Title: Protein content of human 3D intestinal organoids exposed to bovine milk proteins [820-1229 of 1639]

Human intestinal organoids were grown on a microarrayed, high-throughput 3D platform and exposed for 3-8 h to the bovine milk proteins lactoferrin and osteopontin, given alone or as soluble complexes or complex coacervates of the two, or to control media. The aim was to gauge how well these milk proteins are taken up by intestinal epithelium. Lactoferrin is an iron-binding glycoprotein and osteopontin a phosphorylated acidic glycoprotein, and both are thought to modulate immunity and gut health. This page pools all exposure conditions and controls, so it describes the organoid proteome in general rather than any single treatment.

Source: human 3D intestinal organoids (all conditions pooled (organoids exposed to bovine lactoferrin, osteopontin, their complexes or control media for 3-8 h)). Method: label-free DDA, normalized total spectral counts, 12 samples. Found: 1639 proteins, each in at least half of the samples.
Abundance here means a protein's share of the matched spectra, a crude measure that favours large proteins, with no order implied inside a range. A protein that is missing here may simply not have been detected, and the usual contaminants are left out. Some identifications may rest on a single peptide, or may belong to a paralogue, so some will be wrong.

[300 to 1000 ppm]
gene	accession	protein
ABAT	P80404	4-aminobutyrate aminotransferase, mitochondrial
ACADM	P11310	Medium-chain specific acyl-CoA dehydrogenase, mitochondrial
ACADS	P16219	Short-chain specific acyl-CoA dehydrogenase, mitochondrial
ACBD5	Q5T8D3	Acyl-CoA-binding domain-containing protein 5
ACSL4	O60488	Long-chain-fatty-acid--CoA ligase 4
AGMAT	Q9BSE5	Guanidino acid hydrolase, mitochondrial
AIMP1	Q12904	Aminoacyl tRNA synthase complex-interacting multifunctional protein 1
ANP32B	Q92688	Acidic leucine-rich nuclear phosphoprotein 32 family member B
ANXA7	P20073	Annexin A7
ARHGAP1	Q07960	Rho GTPase-activating protein 1
ATP13A1	Q9HD20	Endoplasmic reticulum transmembrane helix translocase
BAG6	P46379	Large proline-rich protein BAG6
BAX	Q07812	Apoptosis regulator BAX
BLVRB	P30043	Flavin reductase (NADPH)
BROX	Q5VW32	BRO1 domain-containing protein BROX
BZW2	Q9Y6E2	eIF5-mimic protein 1
CALML4	Q96GE6	Calmodulin-like protein 4
CASP3	P42574	Caspase-3
CC2D1A	Q6P1N0	Coiled-coil and C2 domain-containing protein 1A
CLTA	P09496	Clathrin light chain A
COPS4	Q9BT78	COP9 signalosome complex subunit 4
COX5A	P20674	Cytochrome c oxidase subunit 5A, mitochondrial
CTSZ	Q9UBR2	Cathepsin Z
DBNL	Q9UJU6	Drebrin-like protein
DDX21	Q9NR30	Nucleolar RNA helicase 2
DDX46	Q7L014	Probable ATP-dependent RNA helicase DDX46
DEK	P35659	Protein DEK
DHCR7	Q9UBM7	7-dehydrocholesterol reductase
DHX15	O43143	ATP-dependent RNA helicase DHX15
DLST	P36957	Dihydrolipoyllysine-residue succinyltransferase component of 2-oxoglutarate dehydrogenase complex, mitochondrial
ECH1	Q13011	Delta(3,5)-Delta(2,4)-dienoyl-CoA isomerase, mitochondrial
EEF1B2	P24534	Elongation factor 1-beta
EHD4	Q9H223	EH domain-containing protein 4
EIF3H	O15372	Eukaryotic translation initiation factor 3 subunit H
EIF4B	P23588	Eukaryotic translation initiation factor 4B
EIF6	P56537	Eukaryotic translation initiation factor 6
EPB41L3	Q9Y2J2	Band 4.1-like protein 3
EPHX1	P07099	Epoxide hydrolase 1
EPHX2	P34913	Bifunctional epoxide hydrolase 2
EPS8	Q12929	Epidermal growth factor receptor kinase substrate 8
ERGIC1	Q969X5	Endoplasmic reticulum-Golgi intermediate compartment protein 1
ESD	P10768	S-formylglutathione hydrolase
ETHE1	O95571	Persulfide dioxygenase ETHE1, mitochondrial
FAM114A1	Q8IWE2	Protein NOXP20
FBP1	P09467	Fructose-1,6-bisphosphatase 1
GATD3B	A0A0B4J2D5	Putative glutamine amidotransferase-like class 1 domain-containing protein 3B, mitochondrial
GDI1	P31150	Rab GDP dissociation inhibitor alpha
GGCT	O75223	Gamma-glutamylcyclotransferase
GLS	O94925	Glutaminase kidney isoform, mitochondrial
GNA11	P29992	Guanine nucleotide-binding protein subunit alpha-11
GOLGA2	Q08379	Golgin subfamily A member 2
GSPT1	P15170	Eukaryotic peptide chain release factor GTP-binding subunit ERF3A
GSS	P48637	Glutathione synthetase
GSTM1	P09488	Glutathione S-transferase Mu 1
H1-4	P10412	Histone H1.4
HEBP1	Q9NRV9	Heme-binding protein 1
HID1	Q8IV36	Protein HID1
HIP1R	O75146	Huntingtin-interacting protein 1-related protein
HMGCL	P35914	Hydroxymethylglutaryl-CoA lyase, mitochondrial
HNRNPD	Q14103	Heterogeneous nuclear ribonucleoprotein D0
HNRNPDL	O14979	Heterogeneous nuclear ribonucleoprotein D-like
HSPB1	P04792	Heat shock protein beta-1
IPO5	O00410	Importin-5
IRF2BP2	Q7Z5L9	Interferon regulatory factor 2-binding protein 2
IST1	P53990	IST1 homolog
LACTB2	Q53H82	Endoribonuclease LACTB2
MAOB	P27338	Amine oxidase [flavin-containing] B
MAPRE1	Q15691	Microtubule-associated protein RP/EB family member 1
MARCKSL1	P49006	MARCKS-related protein
MAT2B	Q9NZL9	Methionine adenosyltransferase 2 subunit beta
MAVS	Q7Z434	Mitochondrial antiviral-signaling protein
MCCC2	Q9HCC0	Methylcrotonoyl-CoA carboxylase beta chain, mitochondrial
MRPS22	P82650	Small ribosomal subunit protein mS22
MTCH2	Q9Y6C9	Mitochondrial carrier homolog 2
NOP58	Q9Y2X3	Nucleolar protein 58
NPC2	P61916	NPC intracellular cholesterol transporter 2
NSDHL	Q15738	Sterol-4-alpha-carboxylate 3-dehydrogenase, decarboxylating
NUTF2	P61970	Nuclear transport factor 2
OCLN	Q16625	Occludin
OLA1	Q9NTK5	Obg-like ATPase 1
OTUB1	Q96FW1	Ubiquitin thioesterase OTUB1
PACSIN2	Q9UNF0	Protein kinase C and casein kinase substrate in neurons protein 2
PAK1	Q13153	Serine/threonine-protein kinase PAK 1
PCMT1	P22061	Protein-L-isoaspartate(D-aspartate) O-methyltransferase
PDHA1	P08559	Pyruvate dehydrogenase E1 component subunit alpha, somatic form, mitochondrial
PFKFB2	O60825	6-phosphofructo-2-kinase/fructose-2,6-bisphosphatase 2
PGLS	O95336	6-phosphogluconolactonase
PGM2	Q96G03	Phosphopentomutase
PITRM1	Q5JRX3	Presequence protease, mitochondrial
PPCS	Q9HAB8	Phosphopantothenate--cysteine ligase
PPP1CA	P62136	Serine/threonine-protein phosphatase PP1-alpha catalytic subunit
PPP1CB	P62140	Serine/threonine-protein phosphatase PP1-beta catalytic subunit
PRPF6	O94906	Pre-mRNA-processing factor 6
PRPSAP2	O60256	Phosphoribosyl pyrophosphate synthase-associated protein 2
PRXL2A	Q9BRX8	Peroxiredoxin-like 2A
PSMA3	P25788	Proteasome subunit alpha type-3
PSMA4	P25789	Proteasome subunit alpha type-4
PSMA6	P60900	Proteasome subunit alpha type-6
PSMB4	P28070	Proteasome subunit beta type-4
PSMD13	Q9UNM6	26S proteasome non-ATPase regulatory subunit 13
QDPR	P09417	Dihydropteridine reductase
RAP1B	P61224	Ras-related protein Rap-1b
RBBP4	Q09028	Histone-binding protein RBBP4
RBM47	A0AV96	RNA-binding protein 47
RBP2	P50120	Retinol-binding protein 2
RCC1	P18754	Regulator of chromosome condensation
REEP6	Q96HR9	Receptor expression-enhancing protein 6
RHOA	P61586	Transforming protein RhoA
RPL10	P27635	Large ribosomal subunit protein uL16
RPL30	P62888	Large ribosomal subunit protein eL30
RPL31	P62899	Large ribosomal subunit protein eL31
RPL36	Q9Y3U8	Large ribosomal subunit protein eL36
RPL9	P32969	Large ribosomal subunit protein uL6
RPS15A	P62244	Small ribosomal subunit protein uS8
RPS6	P62753	Small ribosomal subunit protein eS6
RPS6KA3	P51812	Ribosomal protein S6 kinase alpha-3
RPS8	P62241	Small ribosomal subunit protein eS8
RTN4	Q9NQC3	Reticulon-4
SAFB	Q15424	Scaffold attachment factor B1
SEC16A	O15027	Protein transport protein Sec16A
SEC24C	P53992	Protein transport protein Sec24C
SERPINH1	P50454	Serpin H1
SFXN1	Q9H9B4	Sideroflexin-1
SGPL1	O95470	Sphingosine-1-phosphate lyase 1
SH3GL1	Q99961	Endophilin-A2
SHROOM3	Q8TF72	Protein Shroom3
SLC4A4	Q9Y6R1	Electrogenic sodium bicarbonate cotransporter 1
SLC6A8	P48029	Sodium- and chloride-dependent creatine transporter 1
SMC3	Q9UQE7	Structural maintenance of chromosomes protein 3
SNX12	Q9UMY4	Sorting nexin-12
SNX2	O60749	Sorting nexin-2
SNX6	Q9UNH7	Sorting nexin-6
SPINT1	O43278	Kunitz-type protease inhibitor 1
SRC	P12931	Proto-oncogene tyrosine-protein kinase Src
SRRM2	Q9UQ35	Serine/arginine repetitive matrix protein 2
SRSF2	Q01130	Serine/arginine-rich splicing factor 2
STK39	Q9UEW8	STE20/SPS1-related proline-alanine-rich protein kinase
STX7	O15400	Syntaxin-7
SUGT1	Q9Y2Z0	Protein SGT1 homolog
TMED9	Q9BVK6	Transmembrane emp24 domain-containing protein 9
TOMM70	O94826	Mitochondrial import receptor subunit TOM70
TP53I3	Q53FA7	Quinone oxidoreductase PIG3
UBAP2L	Q14157	Ubiquitin-associated protein 2-like
UBE2L3	P68036	Ubiquitin-conjugating enzyme E2 L3
UGT1A1	P22309	UDP-glucuronosyltransferase 1A1
VDAC3	Q9Y277	Non-selective voltage-gated ion channel VDAC3
WASL	O00401	Actin nucleation-promoting factor WASL
YES1	P07947	Tyrosine-protein kinase Yes

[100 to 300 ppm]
gene	accession	protein name
AACS	Q86V21	Acetoacetyl-CoA synthetase
ABCF1	Q8NE71	ATP-binding cassette sub-family F member 1
ABHD11	Q8NFV4	sn-1-specific diacylglycerol lipase ABHD11
ABHD14B	Q96IU4	Putative protein-lysine deacylase ABHD14B
ACACA	Q13085	Acetyl-CoA carboxylase 1
ACBD3	Q9H3P7	Golgi resident protein GCP60
ACSS1	Q9NUB1	Acetyl-coenzyme A synthetase 2-like, mitochondrial
ADA	P00813	Adenosine deaminase
ADAM10	O14672	Disintegrin and metalloproteinase domain-containing protein 10
ADAM9	Q13443	Disintegrin and metalloproteinase domain-containing protein 9
ALDH6A1	Q02252	Methylmalonate-semialdehyde/malonate-semialdehyde dehydrogenase [acylating], mitochondrial
AP1G1	O43747	AP-1 complex subunit gamma-1
AP1M2	Q9Y6Q5	AP-1 complex subunit mu-2
AP2M1	Q96CW1	AP-2 complex subunit mu
AP3B1	O00203	AP-3 complex subunit beta-1
ARFIP1	P53367	Arfaptin-1
ARPC3	O15145	Actin-related protein 2/3 complex subunit 3
ARPC4	P59998	Actin-related protein 2/3 complex subunit 4
ATL3	Q6DD88	Atlastin-3
ATP6V1C1	P21283	V-type proton ATPase subunit C 1
ATXN2L	Q8WWM7	Ataxin-2-like protein
BDH1	Q02338	D-beta-hydroxybutyrate dehydrogenase, mitochondrial
BUB3	O43684	Mitotic checkpoint protein BUB3
C1QBP	Q07021	Complement component 1 Q subcomponent-binding protein, mitochondrial
CARS1	P49589	Cysteine--tRNA ligase, cytoplasmic
CASP6	P55212	Caspase-6
CCAR2	Q8N163	Cell cycle and apoptosis regulator protein 2
CD63	P08962	CD63 antigen
CDC42	P60953	Cell division control protein 42 homolog
CDK5RAP3	Q96JB5	CDK5 regulatory subunit-associated protein 3
CDV3	Q9UKY7	Protein CDV3 homolog
CHCHD3	Q9NX63	MICOS complex subunit MIC19
CIAPIN1	Q6FI81	Anamorsin
CMAS	Q8NFW8	N-acylneuraminate cytidylyltransferase
COPE	O14579	Coatomer subunit epsilon
COX6B1	P14854	Cytochrome c oxidase subunit 6B1
COX6C	P09669	Cytochrome c oxidase subunit 6C
CPNE1	Q99829	Copine-1
CRAT	P43155	Carnitine O-acetyltransferase
CSRP1	P21291	Cysteine and glycine-rich protein 1
CYB5B	O43169	Cytochrome b5 type B
CYC1	P08574	Cytochrome c1, heme protein, mitochondrial
CYFIP1	Q7L576	Cytoplasmic FMR1-interacting protein 1
DCPS	Q96C86	m7GpppX diphosphatase
DDOST	P39656	Dolichyl-diphosphooligosaccharide--protein glycosyltransferase 48 kDa subunit
DDX6	P26196	Probable ATP-dependent RNA helicase DDX6
DHRS4	Q9BTZ2	Dehydrogenase/reductase SDR family member 4
DIABLO	Q9NR28	Diablo IAP-binding mitochondrial protein
DIAPH1	O60610	Protein diaphanous homolog 1
DKC1	O60832	H/ACA ribonucleoprotein complex subunit DKC1
DLAT	P10515	Dihydrolipoyllysine-residue acetyltransferase component of pyruvate dehydrogenase complex, mitochondrial
DNM1L	O00429	Dynamin-1-like protein
DTYMK	P23919	Thymidylate kinase
EIF3F	O00303	Eukaryotic translation initiation factor 3 subunit F
EIF3I	Q13347	Eukaryotic translation initiation factor 3 subunit I
EIF3J	O75822	Eukaryotic translation initiation factor 3 subunit J
EIF4A3	P38919	Eukaryotic initiation factor 4A-III
EIF4H	Q15056	Eukaryotic translation initiation factor 4H
EIF5B	O60841	Eukaryotic translation initiation factor 5B
ELOB	Q15370	Elongin-B
ENSA	O43768	Alpha-endosulfine
EPB41L1	Q9H4G0	Band 4.1-like protein 1
ESYT2	A0FGR8	Extended synaptotagmin-2
FAM3C	Q92520	Protein FAM3C
FAM83H	Q6ZRV2	Protein FAM83H
FKBP3	Q00688	Peptidyl-prolyl cis-trans isomerase FKBP3
FUBP3	Q96I24	Far upstream element-binding protein 3
FUS	P35637	RNA-binding protein FUS
G3BP2	Q9UN86	Ras GTPase-activating protein-binding protein 2
GALNT7	Q86SF2	N-acetylgalactosaminyltransferase 7
GCLC	P48506	Glutamate--cysteine ligase catalytic subunit
GLG1	Q92896	Golgi apparatus protein 1
GLRX3	O76003	Glutaredoxin-3
GNB1	P62873	Guanine nucleotide-binding protein G(I)/G(S)/G(T) subunit beta-1
GNB2	P62879	Guanine nucleotide-binding protein G(I)/G(S)/G(T) subunit beta-2
GORASP2	Q9H8Y8	Golgi reassembly-stacking protein 2
GPD1L	Q8N335	Glycerol-3-phosphate dehydrogenase 1-like protein
GPHN	Q9NQX3	Gephyrin
GPX4	P36969	Phospholipid hydroperoxide glutathione peroxidase GPX4
GRB2	P62993	Growth factor receptor-bound protein 2
GRHPR	Q9UBQ7	Glyoxylate reductase/hydroxypyruvate reductase
GRN	P28799	Progranulin
GRPEL1	Q9HAV7	GrpE protein homolog 1, mitochondrial
GSTK1	Q9Y2Q3	Glutathione S-transferase kappa 1
HADH	Q16836	Hydroxyacyl-coenzyme A dehydrogenase, mitochondrial
HDHD5	Q9BXW7	Haloacid dehalogenase-like hydrolase domain-containing 5
HECTD3	Q5T447	E3 ubiquitin-protein ligase HECTD3
HIBCH	Q6NVY1	3-hydroxyisobutyryl-CoA hydrolase, mitochondrial
HMGA1	P17096	High mobility group protein HMG-I/HMG-Y
HMGB2	P26583	High mobility group protein B2
HMGN1	P05114	Non-histone chromosomal protein HMG-14
HNRNPA0	Q13151	Heterogeneous nuclear ribonucleoprotein A0
HPRT1	P00492	Hypoxanthine-guanine phosphoribosyltransferase
IDI1	Q13907	Isopentenyl-diphosphate Delta-isomerase 1
IPO7	O95373	Importin-7
ITGA2	P17301	Integrin alpha-2
JPT1	Q9UK76	Jupiter microtubule associated homolog 1
KIF13B	Q9NQT8	Kinesin-like protein KIF13B
LAMP1	P11279	Lysosome-associated membrane glycoprotein 1
LBR	Q14739	Delta(14)-sterol reductase LBR
LMAN2	Q12907	Vesicular integral-membrane protein VIP36
LRP1	Q07954	Prolow-density lipoprotein receptor-related protein 1
LRPAP1	P30533	Alpha-2-macroglobulin receptor-associated protein
LSM6	P62312	U6 snRNA-associated Sm-like protein LSm6
LSR	Q86X29	Lipolysis-stimulated lipoprotein receptor
LYPLA2	O95372	Acyl-protein thioesterase 2
MACF1	Q9UPN3	Microtubule-actin cross-linking factor 1, isoforms 1/2/3/4/5
MANF	P55145	Mesencephalic astrocyte-derived neurotrophic factor
MAPK1	P28482	Mitogen-activated protein kinase 1
ME1	P48163	NADP-dependent malic enzyme
MOGS	Q13724	Mannosyl-oligosaccharide glucosidase
MT-CO2	P00403	Cytochrome c oxidase subunit 2
MTA2	O94776	Metastasis-associated protein MTA2
MUC1	P15941	Mucin-1
MUC17	Q685J3	Mucin-17
MUC6	Q6W4X9	Mucin-6
MVD	P53602	Diphosphomevalonate decarboxylase
NANS	Q9NR45	N-acetylneuraminate-9-phosphate synthase
NAPA	P54920	Alpha-soluble NSF attachment protein
NCLN	Q969V3	BOS complex subunit NCLN
NDUFA7	O95182	NADH dehydrogenase [ubiquinone] 1 alpha subcomplex subunit 7
NDUFS2	O75306	NADH dehydrogenase [ubiquinone] iron-sulfur protein 2, mitochondrial
NDUFV1	P49821	NADH dehydrogenase [ubiquinone] flavoprotein 1, mitochondrial
NFKB1	P19838	Nuclear factor NF-kappa-B p105 subunit
NHSL3	Q9P206	NHS-like protein 3
NIPSNAP1	Q9BPW8	Protein NipSnap homolog 1
NIT2	Q9NQR4	Omega-amidase NIT2
NMES1	Q9C002	Normal mucosa of esophagus-specific gene 1 protein
NOMO1	Q15155	BOS complex subunit NOMO1
NUDT5	Q9UKK9	ADP-sugar pyrophosphatase
NUP98	P52948	Nuclear pore complex protein Nup98-Nup96
OCIAD2	Q56VL3	OCIA domain-containing protein 2
OPA1	O60313	Dynamin-like GTPase OPA1, mitochondrial
OXCT1	P55809	Succinyl-CoA:3-ketoacid coenzyme A transferase 1, mitochondrial
PABPN1	Q86U42	Polyadenylate-binding protein 2
PAPSS2	O95340	Bifunctional 3'-phosphoadenosine 5'-phosphosulfate synthase 2
PBDC1	Q9BVG4	Protein PBDC1
PCCA	P05165	Propionyl-CoA carboxylase alpha chain, mitochondrial
PCNP	Q8WW12	PEST proteolytic signal-containing nuclear protein
PCYOX1	Q9UHG3	Prenylcysteine oxidase 1
PDAP1	Q13442	28 kDa heat- and acid-stable phosphoprotein
PDHB	P11177	Pyruvate dehydrogenase E1 component subunit beta, mitochondrial
PDLIM2	Q96JY6	PDZ and LIM domain protein 2
PFAS	O15067	Phosphoribosylformylglycinamidine synthase
PICALM	Q13492	Phosphatidylinositol-binding clathrin assembly protein
PITPNB	P48739	Phosphatidylinositol transfer protein beta isoform
PLOD1	Q02809	Procollagen-lysine,2-oxoglutarate 5-dioxygenase 1
PLOD3	O60568	Multifunctional procollagen lysine hydroxylase and glycosyltransferase LH3
PLPBP	O94903	Pyridoxal phosphate homeostasis protein
PMM2	O15305	Phosphomannomutase 2
PMPCA	Q10713	Mitochondrial-processing peptidase subunit alpha
PNPO	Q9NVS9	Pyridoxine-5'-phosphate oxidase
POF1B	Q8WVV4	Protein POF1B
PPP3CA	Q08209	Protein phosphatase 3 catalytic subunit alpha
PRPS1	P60891	Ribose-phosphate pyrophosphokinase 1
PRR15	Q8IV56	Proline-rich protein 15
PSMA2	P25787	Proteasome subunit alpha type-2
PSMB1	P20618	Proteasome subunit beta type-1
PSMB5	P28074	Proteasome subunit beta type-5
PSMB7	Q99436	Proteasome subunit beta type-7
PSMB8	P28062	Proteasome subunit beta type-8
PSMD10	O75832	26S proteasome non-ATPase regulatory subunit 10
PSMD12	O00232	26S proteasome non-ATPase regulatory subunit 12
PSMD5	Q16401	26S proteasome non-ATPase regulatory subunit 5
PSPC1	Q8WXF1	Paraspeckle component 1
PTPN11	Q06124	Tyrosine-protein phosphatase non-receptor type 11
PUF60	Q9UHX1	Poly(U)-binding-splicing factor PUF60
PXN	P49023	Paxillin
PYCARD	Q9ULZ3	Apoptosis-associated speck-like protein containing a CARD
PYCR1	P32322	Pyrroline-5-carboxylate reductase 1, mitochondrial
RAB14	P61106	Ras-related protein Rab-14
RAB27B	O00194	Ras-related protein Rab-27B
RAB6A	P20340	Ras-related protein Rab-6A
RANGAP1	P46060	Ran GTPase-activating protein 1
RAPH1	Q70E73	Ras-associated and pleckstrin homology domains-containing protein 1
RBM25	P49756	RNA-binding protein 25
RBM4	Q9BWF3	RNA-binding protein 4
RCN1	Q15293	Reticulocalbin-1
RDH11	Q8TC12	Retinol dehydrogenase 11
REG4	Q9BYZ8	Regenerating islet-derived protein 4
RNASET2	O00584	Ribonuclease T2
RPL14	P50914	Large ribosomal subunit protein eL14
RPL15	P61313	Large ribosomal subunit protein eL15
RPL21	P46778	Large ribosomal subunit protein eL21
RPL27	P61353	Large ribosomal subunit protein eL27
RPL27A	P46776	Large ribosomal subunit protein uL15
RPL32	P62910	Large ribosomal subunit protein eL32
RPL35A	P18077	Large ribosomal subunit protein eL33
RPS16	P62249	Small ribosomal subunit protein uS9
RPS7	P62081	Small ribosomal subunit protein eS7
RSL1D1	O76021	Ribosomal L1 domain-containing protein 1
SAE1	Q9UBE0	SUMO-activating enzyme subunit 1
SAR1B	Q9Y6B6	Small COPII coat GTPase SAR1B
SARNP	P82979	SAP domain-containing ribonucleoprotein
SCD	O00767	Stearoyl-CoA desaturase
SCIN	Q9Y6U3	Scinderin
SEC13	P55735	Protein SEC13 homolog
SEC23IP	Q9Y6Y8	SEC23-interacting protein
SEC61A1	P61619	Protein transport protein Sec61 subunit alpha isoform 1
SEC61B	P60468	Protein transport protein Sec61 subunit beta
SERPINB9	P50453	Serpin B9
SET	Q01105	Protein SET
SFXN3	Q9BWM7	Sideroflexin-3
SHTN1	A0MZ66	Shootin-1
SIAE	Q9HAT2	Sialate O-acetylesterase
SLC16A1	P53985	Monocarboxylate transporter 1
SLC16A3	O15427	Monocarboxylate transporter 4
SLC3A2	P08195	Amino acid transporter heavy chain SLC3A2
SLC5A1	P13866	Sodium/glucose cotransporter 1
SLC67A1	Q96BI1	Solute carrier family 67 member A1
SMARCA5	O60264	SWI/SNF-related matrix-associated actin-dependent regulator of chromatin subfamily A member 5
SMIM24	O75264	Small integral membrane protein 24
SNRPA1	P09661	U2 small nuclear ribonucleoprotein A'
SNRPB2	P08579	U2 small nuclear ribonucleoprotein B''
SNRPD3	P62318	Small nuclear ribonucleoprotein Sm D3
SPR	P35270	Sepiapterin reductase
SPTLC1	O15269	Serine palmitoyltransferase 1
SRPRB	Q9Y5M8	Signal recognition particle receptor subunit beta
SRSF5	Q13243	Serine/arginine-rich splicing factor 5
SSH3	Q8TE77	Protein phosphatase Slingshot homolog 3
STAT1	P42224	Signal transducer and activator of transcription 1-alpha/beta
STAT3	P40763	Signal transducer and activator of transcription 3
STRAP	Q9Y3F4	Serine-threonine kinase receptor-associated protein
STXBP2	Q15833	Syntaxin-binding protein 2
SUB1	P53999	Activated RNA polymerase II transcriptional coactivator p15
SUCLG1	P53597	Succinate--CoA ligase [ADP/GDP-forming] subunit alpha, mitochondrial
SUPT16H	Q9Y5B9	FACT complex subunit SPT16
SYAP1	Q96A49	Synapse-associated protein 1
SYNJ2BP	P57105	Synaptojanin-2-binding protein
TACSTD2	P09758	Tumor-associated calcium signal transducer 2
TAF15	Q92804	TATA-binding protein-associated factor 2N
TCEA1	P23193	Transcription elongation factor A protein 1
TCOF1	Q13428	Treacle protein
TFAM	Q00059	Transcription factor A, mitochondrial
TFF2	Q03403	Trefoil factor 2
TFF3	Q07654	Trefoil factor 3
TFG	Q92734	Protein TFG
THEM6	Q8WUY1	Protein THEM6
TM9SF2	Q99805	Transmembrane 9 superfamily member 2
TM9SF3	Q9HD45	Transmembrane 9 superfamily member 3
TMPO	P42166	Lamina-associated polypeptide 2, isoform alpha
TMX1	Q9H3N1	Thioredoxin-related transmembrane protein 1
TOM1	O60784	Target of Myb1 membrane trafficking protein
TPMT	P51580	Thiopurine S-methyltransferase
TRAM1	Q15629	Translocating chain-associated membrane protein 1
TRIR	Q9BQ61	Telomerase RNA component interacting RNase
TSG101	Q99816	Tumor susceptibility gene 101 protein
TSPAN8	P19075	Tetraspanin-8
TXNRD1	Q16881	Thioredoxin reductase 1, cytoplasmic
UBA6	A0AVT1	Ubiquitin-like modifier-activating enzyme 6
UBE2N	P61088	Ubiquitin-conjugating enzyme E2 N
UBE2V2	Q15819	Ubiquitin-conjugating enzyme E2 variant 2
UBXN1	Q04323	UBX domain-containing protein 1
UMPS	P11172	Uridine 5'-monophosphate synthase
UPF1	Q92900	Regulator of nonsense transcripts 1
UQCRB	P14927	Cytochrome b-c1 complex subunit 7
USH1C	Q9Y6N9	Harmonin
USP7	Q93009	Ubiquitin carboxyl-terminal hydrolase 7
USP9X	Q93008	Ubiquitin carboxyl-terminal hydrolase 9X
VAPA	Q9P0L0	Vesicle-associated membrane protein-associated protein A
VPS26A	O75436	Vacuolar protein sorting-associated protein 26A
VPS29	Q9UBQ0	Vacuolar protein sorting-associated protein 29